**Gallus gallus Glutathione peroxidase (GPX7)**

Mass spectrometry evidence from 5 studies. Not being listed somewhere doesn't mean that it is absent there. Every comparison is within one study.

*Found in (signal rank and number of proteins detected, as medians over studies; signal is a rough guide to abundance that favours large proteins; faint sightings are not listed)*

- chondrogenic micromass culture; rank 1100 of 5900 (1 study)
- embryonic fibroblasts; rank 770 of 2300 (1 study)
- skeletal muscle; rank 670 of 1000 (1 study)
- midbrain; rank 3900 of 5800 (1 study)

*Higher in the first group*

- day 15 vs day 1 of chondrogenic culture — chondrogenic micromass cultures from chicken embryonic limb bud chondroprogenitor cells — 2.2-fold (n=3)
- day 6 vs day 1 of chondrogenic culture — chondrogenic micromass cultures from chicken embryonic limb bud chondroprogenitor cells — 1.8-fold (n=3)

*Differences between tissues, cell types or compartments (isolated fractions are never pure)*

- migrasomes (collagen) vs cell body — Gallus gallus embryo cells — 3.1-fold higher (n=3)
- migrasomes (trypsin) vs cell body — Gallus gallus embryo cells — 3-fold higher (n=2)